== Proteome of ACE2-expressing human A549 lung cells 24 hours after SARS-CoV-2 infection (rows 1–286 of 7453) ==

Human A549 lung adenocarcinoma cells engineered to express the SARS-CoV-2 receptor ACE2 were briefly pretreated with vehicle (DMSO) and then infected with SARS-CoV-2 for 24 hours. Whole-cell protein was measured, so both host proteins and viral proteins made in the infected cells are included.

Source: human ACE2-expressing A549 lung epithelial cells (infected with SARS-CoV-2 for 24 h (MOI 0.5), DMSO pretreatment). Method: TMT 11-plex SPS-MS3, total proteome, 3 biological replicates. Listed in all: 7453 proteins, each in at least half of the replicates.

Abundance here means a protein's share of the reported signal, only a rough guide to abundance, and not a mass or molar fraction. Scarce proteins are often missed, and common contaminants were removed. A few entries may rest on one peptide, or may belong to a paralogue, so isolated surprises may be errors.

rank	symbol	protein	matched species	amount (ppm)
1	PLEC	Plectin	Homo sapiens	5700
2	KRT8	Keratin, type II cytoskeletal 8	Homo sapiens	4400
3	AHNAK	Neuroblast differentiation-associated protein AHNAK	Homo sapiens	4300
4	ALDH1A1	Aldehyde dehydrogenase 1A1	Homo sapiens	4100
5	KRT18	Keratin, type I cytoskeletal 18	Homo sapiens	3700
6	FLNA	Filamin-A	Homo sapiens	3600
7	FLNB	Filamin-B	Homo sapiens	3400
8	GAPDH	Glyceraldehyde-3-phosphate dehydrogenase	Homo sapiens	2900
9	HSPA8	Heat shock cognate 71 kDa protein	Homo sapiens	2700
10	MYH9	Myosin-9	Homo sapiens	2700
11	N	Nucleoprotein	Severe acute respiratory syndrome coronavirus 2	2600
12	HSP90AA1	Heat shock protein HSP 90-alpha	Homo sapiens	2500
13	ANXA2	Annexin A2	Homo sapiens	2400
14	ACTN4	Alpha-actinin-4	Homo sapiens	2300
15	SPTBN1	Spectrin beta chain, non-erythrocytic 1	Homo sapiens	2300
16	ACTA2	Actin, aortic smooth muscle	Homo sapiens	2300
17	DYNC1H1	Cytoplasmic dynein 1 heavy chain 1	Homo sapiens	2200
18	TUBB3	Tubulin beta-3 chain	Homo sapiens	2100
19	VIM	Vimentin	Homo sapiens	2100
20	SPTAN1	Spectrin alpha chain, non-erythrocytic 1	Homo sapiens	2000
21	PKM	Pyruvate kinase PKM	Homo sapiens	2000
22	AKR1B10	Aldo-keto reductase family 1 member B10	Homo sapiens	1900
23	H2BC18	Histone H2B type 2-F	Homo sapiens	1900
24	ENO1	Alpha-enolase	Homo sapiens	1900
25	PRKDC	DNA-dependent protein kinase catalytic subunit	Homo sapiens	1800
26	AKR1C2	Aldo-keto reductase family 1 member C2	Homo sapiens	1700
27	AHNAK2	Protein AHNAK2	Homo sapiens	1600
28	TKT	Transketolase	Homo sapiens	1600
29	ACTN1	Alpha-actinin-1	Homo sapiens	1600
30	TUBA1A	Tubulin alpha-1A chain	Homo sapiens	1600
31	IQGAP1	Ras GTPase-activating-like protein IQGAP1	Homo sapiens	1600
32	PGK1	Phosphoglycerate kinase 1	Homo sapiens	1600
33	KRT7	Keratin, type II cytoskeletal 7	Homo sapiens	1500
34	NCL	Nucleolin	Homo sapiens	1500
35	VCL	Vinculin	Homo sapiens	1500
36	LDHA	L-lactate dehydrogenase A chain	Homo sapiens	1500
37	TLN1	Talin-1	Homo sapiens	1500
38	CLTC	Clathrin heavy chain 1	Homo sapiens	1500
39	HSP90B1	Endoplasmin	Homo sapiens	1500
40	GPI	Glucose-6-phosphate isomerase	Homo sapiens	1500
41	G6PD	Glucose-6-phosphate 1-dehydrogenase	Homo sapiens	1500
42	FASN	Fatty acid synthase	Homo sapiens	1500
43	LMNA	Prelamin-A/C	Homo sapiens	1400
44	HSPA5	Endoplasmic reticulum chaperone BiP	Homo sapiens	1400
45	EEF2	Elongation factor 2	Homo sapiens	1400
46	HNRNPU	Heterogeneous nuclear ribonucleoprotein U	Homo sapiens	1400
47	UBC	Polyubiquitin-C	Homo sapiens	1400
48	MAP1B	Microtubule-associated protein 1B	Homo sapiens	1400
49	TALDO1	Transaldolase	Homo sapiens	1400
50	P4HB	Protein disulfide-isomerase	Homo sapiens	1400
51	PRDX1	Peroxiredoxin-1	Homo sapiens	1300
52	VCP	Transitional endoplasmic reticulum ATPase	Homo sapiens	1300
53	EIF3A	Eukaryotic translation initiation factor 3 subunit A	Homo sapiens	1300
54	AKR1B1	Aldo-keto reductase family 1 member B1	Homo sapiens	1300
55	ALDH3A1	Aldehyde dehydrogenase, dimeric NADP-preferring	Homo sapiens	1300
56	HSPA9	Stress-70 protein, mitochondrial	Homo sapiens	1200
57	S	Spike glycoprotein	Severe acute respiratory syndrome coronavirus 2	1200
58	ALDOA	Fructose-bisphosphate aldolase A	Homo sapiens	1200
59	NQO1	NAD(P)H dehydrogenase [quinone] 1	Homo sapiens	1200
60	EZR	Ezrin	Homo sapiens	1200
61	MYH10	Myosin-10	Homo sapiens	1200
62	RPL4	Large ribosomal subunit protein uL4	Homo sapiens	1200
63	STIP1	Stress-induced-phosphoprotein 1	Homo sapiens	1200
64	MYOF	Myoferlin	Homo sapiens	1200
65	HSPD1	60 kDa heat shock protein, mitochondrial	Homo sapiens	1100
66	HSP90AB1	Heat shock protein HSP 90-beta	Homo sapiens	1100
67	RNF213	E3 ubiquitin-protein ligase RNF213	Homo sapiens	1100
68	EEF1A1	Elongation factor 1-alpha 1	Homo sapiens	1100
69	ACLY	ATP-citrate synthase	Homo sapiens	1100
70	TUBB4B	Tubulin beta-4B chain	Homo sapiens	1100
71	TPR	Nucleoprotein TPR	Homo sapiens	1100
72	HNRNPM	Heterogeneous nuclear ribonucleoprotein M	Homo sapiens	1100
73	EPRS1	Bifunctional glutamate/proline--tRNA ligase	Homo sapiens	1100
74	RRBP1	Ribosome-binding protein 1	Homo sapiens	1100
75	PDIA4	Protein disulfide-isomerase A4	Homo sapiens	1000
76	KTN1	Kinectin	Homo sapiens	1000
77	CFL2	Cofilin-2	Homo sapiens	1000
78	DHX9	ATP-dependent RNA helicase A	Homo sapiens	1000
79	MAP4	Microtubule-associated protein 4	Homo sapiens	1000
80	HNRNPK	Heterogeneous nuclear ribonucleoprotein K	Homo sapiens	990
81	YWHAE	14-3-3 protein epsilon	Homo sapiens	990
82	GCN1	Stalled ribosome sensor GCN1	Homo sapiens	990
83	PGD	6-phosphogluconate dehydrogenase, decarboxylating	Homo sapiens	990
84	HSPA1A	Heat shock 70 kDa protein 1A	Homo sapiens	990
85	LRPPRC	Leucine-rich PPR motif-containing protein, mitochondrial	Homo sapiens	980
86	ANXA1	Annexin A1	Homo sapiens	980
87	UGDH	UDP-glucose 6-dehydrogenase	Homo sapiens	980
88	PYGB	Glycogen phosphorylase, brain form	Homo sapiens	960
89	NPEPPS	Puromycin-sensitive aminopeptidase	Homo sapiens	950
90	LDHB	L-lactate dehydrogenase B chain	Homo sapiens	950
91	RPS3A	Small ribosomal subunit protein eS1	Homo sapiens	940
92	NPM1	Nucleophosmin	Homo sapiens	930
93	CTTN	Src substrate cortactin	Homo sapiens	930
94	AARS1	Alanine--tRNA ligase, cytoplasmic	Homo sapiens	930
95	PDIA3	Protein disulfide-isomerase A3	Homo sapiens	920
96	ANXA5	Annexin A5	Homo sapiens	920
97	RPL10	Large ribosomal subunit protein uL16	Homo sapiens	890
98	H3C1	Histone H3.1	Homo sapiens	890
99	RPS4X	Small ribosomal subunit protein eS4, X isoform	Homo sapiens	890
100	PDCD6IP	Programmed cell death 6-interacting protein	Homo sapiens	890
101	PFN1	Profilin-1	Homo sapiens	880
102	ATP5F1A	ATP synthase F(1) complex subunit alpha, mitochondrial	Homo sapiens	880
103	HDLBP	Vigilin	Homo sapiens	870
104	rep	Replicase polyprotein 1ab	Severe acute respiratory syndrome coronavirus 2	870
105	HNRNPUL2	Heterogeneous nuclear ribonucleoprotein U-like protein 2	Homo sapiens	870
106	ANXA4	Annexin A4	Homo sapiens	860
107	RBMX	RNA-binding motif protein, X chromosome	Homo sapiens	860
108	MDH2	Malate dehydrogenase, mitochondrial	Homo sapiens	850
109	PRPF8	Pre-mRNA-processing-splicing factor 8	Homo sapiens	850
110	TGM2	Protein-glutamine gamma-glutamyltransferase 2	Homo sapiens	850
111	LASP1	LIM and SH3 domain protein 1	Homo sapiens	850
112	HADHA	Trifunctional enzyme subunit alpha, mitochondrial	Homo sapiens	850
113	CCT5	T-complex protein 1 subunit epsilon	Homo sapiens	850
114	HSPA4	Heat shock 70 kDa protein 4	Homo sapiens	850
115	HNRNPL	Heterogeneous nuclear ribonucleoprotein L	Homo sapiens	840
116	SEPTIN9	Septin-9	Homo sapiens	830
117	MTHFD1	C-1-tetrahydrofolate synthase, cytoplasmic	Homo sapiens	830
118	PPIA	Peptidyl-prolyl cis-trans isomerase A	Homo sapiens	830
119	NAMPT	Nicotinamide phosphoribosyltransferase	Homo sapiens	830
120	NME2	Nucleoside diphosphate kinase B	Homo sapiens	820
121	CCT8	T-complex protein 1 subunit theta	Homo sapiens	820
122	PA2G4	Proliferation-associated protein 2G4	Homo sapiens	820
123	MSN	Moesin	Homo sapiens	820
124	TPI1	Triosephosphate isomerase	Homo sapiens	820
125	CANX	Calnexin	Homo sapiens	810
126	RPL13A	Large ribosomal subunit protein uL13	Homo sapiens	800
127	ACTG1	Actin, cytoplasmic 2	Homo sapiens	790
128	TPM3	Tropomyosin alpha-3 chain	Homo sapiens	790
129	SND1	Staphylococcal nuclease domain-containing protein 1	Homo sapiens	790
130	FLNC	Filamin-C	Homo sapiens	780
131	RPL3	Large ribosomal subunit protein uL3	Homo sapiens	780
132	GANAB	Neutral alpha-glucosidase AB	Homo sapiens	770
133	SLC25A4	ADP/ATP translocase 1	Homo sapiens	770
134	MVP	Major vault protein	Homo sapiens	770
135	KRT19	Keratin, type I cytoskeletal 19	Homo sapiens	760
136	RARS1	Arginine--tRNA ligase, cytoplasmic	Homo sapiens	750
137	HNRNPC	Heterogeneous nuclear ribonucleoproteins C1/C2	Homo sapiens	750
138	TUFM	Elongation factor Tu, mitochondrial	Homo sapiens	750
139	IDH1	Isocitrate dehydrogenase [NADP] cytoplasmic	Homo sapiens	750
140	IARS1	Isoleucine--tRNA ligase, cytoplasmic	Homo sapiens	750
141	CCT2	T-complex protein 1 subunit beta	Homo sapiens	750
142	NUMA1	Nuclear mitotic apparatus protein 1	Homo sapiens	740
143	PLS3	Plastin-3	Homo sapiens	740
144	H4C1	Histone H4	Homo sapiens	740
145	EIF4G1	Eukaryotic translation initiation factor 4 gamma 1	Homo sapiens	740
146	AGR2	Anterior gradient protein 2 homolog	Homo sapiens	740
147	ATP1A1	Sodium/potassium-transporting ATPase subunit alpha-1	Homo sapiens	730
148	CALR	Calreticulin	Homo sapiens	730
149	TOP2B	DNA topoisomerase 2-beta	Homo sapiens	730
150	TAGLN2	Transgelin-2	Homo sapiens	730
151	TXNRD1	Thioredoxin reductase 1, cytoplasmic	Homo sapiens	730
152	LMNB2	Lamin-B2	Homo sapiens	730
153	WDR1	WD repeat-containing protein 1	Homo sapiens	720
154	RANBP2	E3 SUMO-protein ligase RanBP2	Homo sapiens	720
155	MATR3	Matrin-3	Homo sapiens	720
156	PPIB	Peptidyl-prolyl cis-trans isomerase B	Homo sapiens	720
157	EEF1A2	Elongation factor 1-alpha 2	Homo sapiens	720
158	RPL13	Large ribosomal subunit protein eL13	Homo sapiens	720
159	9b	ORF9b protein	Severe acute respiratory syndrome coronavirus 2	710
160	COPA	Coatomer subunit alpha	Homo sapiens	710
161	RPS3	Small ribosomal subunit protein uS3	Homo sapiens	710
162	RPL7A	Large ribosomal subunit protein eL8	Homo sapiens	710
163	UBA2	SUMO-activating enzyme subunit 2	Homo sapiens	710
164	ARHGDIA	Rho GDP-dissociation inhibitor 1	Homo sapiens	710
165	MDH1	Malate dehydrogenase, cytoplasmic	Homo sapiens	700
166	HUWE1	E3 ubiquitin-protein ligase HUWE1	Homo sapiens	700
167	HSPB1	Heat shock protein beta-1	Homo sapiens	700
168	XRCC5	X-ray repair cross-complementing protein 5	Homo sapiens	700
169	RPL6	Large ribosomal subunit protein eL6	Homo sapiens	700
170	SNRNP200	U5 small nuclear ribonucleoprotein 200 kDa helicase	Homo sapiens	700
171	TCOF1	Treacle protein	Homo sapiens	700
172	H1-5	Histone H1.5	Homo sapiens	700
173	MYO1C	Unconventional myosin-Ic	Homo sapiens	690
174	UBA1	Ubiquitin-like modifier-activating enzyme 1	Homo sapiens	690
175	PSMD2	26S proteasome non-ATPase regulatory subunit 2	Homo sapiens	690
176	EPHX1	Epoxide hydrolase 1	Homo sapiens	690
177	PCNA	Proliferating cell nuclear antigen	Homo sapiens	690
178	TPM1	Tropomyosin alpha-1 chain	Homo sapiens	680
179	CAST	Calpastatin	Homo sapiens	670
180	EEF1G	Elongation factor 1-gamma	Homo sapiens	670
181	DPYSL2	Dihydropyrimidinase-related protein 2	Homo sapiens	670
182	LGALS1	Galectin-1	Homo sapiens	670
183	PSMA1	Proteasome subunit alpha type-1	Homo sapiens	660
184	NONO	Non-POU domain-containing octamer-binding protein	Homo sapiens	660
185	UACA	Uveal autoantigen with coiled-coil domains and ankyrin repeats	Homo sapiens	660
186	RPLP0	Large ribosomal subunit protein uL10	Homo sapiens	660
187	DSP	Desmoplakin	Homo sapiens	660
188	HNRNPA2B1	Heterogeneous nuclear ribonucleoproteins A2/B1	Homo sapiens	660
189	CAND1	Cullin-associated NEDD8-dissociated protein 1	Homo sapiens	660
190	FKBP4	Peptidyl-prolyl cis-trans isomerase FKBP4	Homo sapiens	660
191	MYBBP1A	Myb-binding protein 1A	Homo sapiens	660
192	GSPT1	Eukaryotic peptide chain release factor GTP-binding subunit ERF3A	Homo sapiens	660
193	RPS19	Small ribosomal subunit protein eS19	Homo sapiens	660
194	RPS10	Small ribosomal subunit protein eS10	Homo sapiens	660
195	SLC3A2	Amino acid transporter heavy chain SLC3A2	Homo sapiens	650
196	DDX5	Probable ATP-dependent RNA helicase DDX5	Homo sapiens	650
197	CCT3	T-complex protein 1 subunit gamma	Homo sapiens	650
198	DDX21	Nucleolar RNA helicase 2	Homo sapiens	650
199	CCAR2	Cell cycle and apoptosis regulator protein 2	Homo sapiens	650
200	SFPQ	Splicing factor, proline- and glutamine-rich	Homo sapiens	650
201	HMGB1	High mobility group protein B1	Homo sapiens	650
202	EIF3L	Eukaryotic translation initiation factor 3 subunit L	Homo sapiens	640
203	IMMT	MICOS complex subunit MIC60	Homo sapiens	640
204	HNRNPR	Heterogeneous nuclear ribonucleoprotein R	Homo sapiens	640
205	HSPH1	Heat shock protein 105 kDa	Homo sapiens	640
206	BCAP31	B-cell receptor-associated protein 31	Homo sapiens	640
207	GARS1	Glycine--tRNA ligase	Homo sapiens	640
208	ANXA3	Annexin A3	Homo sapiens	630
209	DDX39B	Spliceosome RNA helicase DDX39B	Homo sapiens	630
210	KYNU	Kynureninase	Homo sapiens	630
211	TJP1	Tight junction protein 1	Homo sapiens	630
212	SOD1	Superoxide dismutase [Cu-Zn]	Homo sapiens	630
213	LTA4H	Leukotriene A-4 hydrolase	Homo sapiens	630
214	SRRT	Serrate RNA effector molecule homolog	Homo sapiens	630
215	AP2B1	AP-2 complex subunit beta	Homo sapiens	630
216	LMNB1	Lamin-B1	Homo sapiens	620
217	HNRNPH2	Heterogeneous nuclear ribonucleoprotein H2	Homo sapiens	620
218	MKI67	Proliferation marker protein Ki-67	Homo sapiens	620
219	CKAP4	Cytoskeleton-associated protein 4	Homo sapiens	620
220	NSF	Vesicle-fusing ATPase	Homo sapiens	620
221	PGAM1	Phosphoglycerate mutase 1	Homo sapiens	620
222	YWHAG	14-3-3 protein gamma	Homo sapiens	620
223	CSE1L	Exportin-2	Homo sapiens	620
224	RPS6	Small ribosomal subunit protein eS6	Homo sapiens	620
225	HNRNPA3	Heterogeneous nuclear ribonucleoprotein A3	Homo sapiens	620
226	PTGR1	Prostaglandin reductase 1	Homo sapiens	620
227	PSMD1	26S proteasome non-ATPase regulatory subunit 1	Homo sapiens	610
228	UCHL1	Ubiquitin carboxyl-terminal hydrolase isozyme L1	Homo sapiens	610
229	GDI2	Rab GDP dissociation inhibitor beta	Homo sapiens	610
230	RPL18A	Large ribosomal subunit protein eL20	Homo sapiens	610
231	DDX3X	ATP-dependent RNA helicase DDX3X	Homo sapiens	610
232	SERBP1	SERPINE1 mRNA-binding protein 1	Homo sapiens	610
233	RPN1	Dolichyl-diphosphooligosaccharide--protein glycosyltransferase subunit 1	Homo sapiens	610
234	PCBP2	Poly(rC)-binding protein 2	Homo sapiens	610
235	CALU	Calumenin	Homo sapiens	610
236	CAVIN1	Caveolae-associated protein 1	Homo sapiens	610
237	SLK	STE20-like serine/threonine-protein kinase	Homo sapiens	600
238	MAT2A	S-adenosylmethionine synthase isoform type-2	Homo sapiens	600
239	RPL9	Large ribosomal subunit protein uL6	Homo sapiens	600
240	RACK1	Small ribosomal subunit protein RACK1	Homo sapiens	600
241	S100A4	Protein S100-A4	Homo sapiens	600
242	PRMT1	Protein arginine N-methyltransferase 1	Homo sapiens	600
243	GOT2	Aspartate aminotransferase, mitochondrial	Homo sapiens	600
244	HSPE1	10 kDa heat shock protein, mitochondrial	Homo sapiens	600
245	HYOU1	Hypoxia up-regulated protein 1	Homo sapiens	600
246	KIF5B	Kinesin-1 heavy chain	Homo sapiens	600
247	CFL1	Cofilin-1	Homo sapiens	600
248	GOLGB1	Golgin subfamily B member 1	Homo sapiens	600
249	XRCC6	X-ray repair cross-complementing protein 6	Homo sapiens	590
250	UBE2N	Ubiquitin-conjugating enzyme E2 N	Homo sapiens	590
251	ATIC	Bifunctional purine biosynthesis protein ATIC	Homo sapiens	590
252	ITGB1	Integrin beta-1	Homo sapiens	580
253	TNS3	Tensin-3	Homo sapiens	580
254	TMSB4X	Thymosin beta-4	Homo sapiens	580
255	TARS1	Threonine--tRNA ligase 1, cytoplasmic	Homo sapiens	580
256	THRAP3	Thyroid hormone receptor-associated protein 3	Homo sapiens	580
257	HDGF	Hepatoma-derived growth factor	Homo sapiens	580
258	EEA1	Early endosome antigen 1	Homo sapiens	580
259	ASPH	Aspartyl/asparaginyl beta-hydroxylase	Homo sapiens	580
260	MYL12B	Myosin regulatory light chain 12B	Homo sapiens	580
261	DPYSL3	Dihydropyrimidinase-related protein 3	Homo sapiens	580
262	H1-3	Histone H1.3	Homo sapiens	580
263	FARSB	Phenylalanine--tRNA ligase beta subunit	Homo sapiens	580
264	PSAT1	Phosphoserine aminotransferase	Homo sapiens	580
265	CD44	CD44 antigen	Homo sapiens	570
266	ROCK2	Rho-associated protein kinase 2	Homo sapiens	570
267	TRIM28	Transcription intermediary factor 1-beta	Homo sapiens	570
268	RPL29	Large ribosomal subunit protein eL29	Homo sapiens	570
269	AIFM1	Apoptosis-inducing factor 1, mitochondrial	Homo sapiens	570
270	ATP2A2	Sarcoplasmic/endoplasmic reticulum calcium ATPase 2	Homo sapiens	570
271	CTNND1	Catenin delta-1	Homo sapiens	570
272	ENO3	Beta-enolase	Homo sapiens	560
273	YWHAQ	14-3-3 protein theta	Homo sapiens	560
274	COX4I1	Cytochrome c oxidase subunit 4 isoform 1, mitochondrial	Homo sapiens	560
275	CCT7	T-complex protein 1 subunit eta	Homo sapiens	560
276	GLS	Glutaminase kidney isoform, mitochondrial	Homo sapiens	560
277	CLTA	Clathrin light chain A	Homo sapiens	560
278	SQOR	Sulfide:quinone oxidoreductase, mitochondrial	Homo sapiens	560
279	MYO1B	Unconventional myosin-Ib	Homo sapiens	560
280	ADAR	Double-stranded RNA-specific adenosine deaminase	Homo sapiens	560
281	RPL21	Large ribosomal subunit protein eL21	Homo sapiens	550
282	NUDC	Nuclear migration protein nudC	Homo sapiens	550
283	SET	Protein SET	Homo sapiens	550
284	SMC3	Structural maintenance of chromosomes protein 3	Homo sapiens	550
285	PARP1	Poly [ADP-ribose] polymerase 1	Homo sapiens	550
286	TXN	Thioredoxin	Homo sapiens	550

The viral nucleocapsid (N) protein already ranks among the dozen most abundant proteins in the cells. It is the main RNA-packaging protein of the virus and is heavily phosphorylated in its serine/arginine-rich region. The host proteins at the top resemble an uninfected A549 proteome, with keratins 8 and 18, ALDH1A1 and AKR1B10 prominent.